CDC42BPA (Non-specific serine/threonine protein kinase), Gallus gallus

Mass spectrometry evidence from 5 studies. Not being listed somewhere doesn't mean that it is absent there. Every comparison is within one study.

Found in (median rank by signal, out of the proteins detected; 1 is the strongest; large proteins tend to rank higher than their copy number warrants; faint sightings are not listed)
* brain; no. 2100 of 6300 (1 study)
* embryonic fibroblasts; no. 1400 of 2300 (1 study)
* chondrogenic micromass culture; no. 2700 of 5900 (1 study)
* bursa of Fabricius (Gallus gallus with Reticuloendotheliosis virus); no. 3300 of 5600 (1 study)

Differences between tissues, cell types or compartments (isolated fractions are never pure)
* migrasomes (collagen) vs cell body — Gallus gallus embryo cells — 1.7× higher (n=3)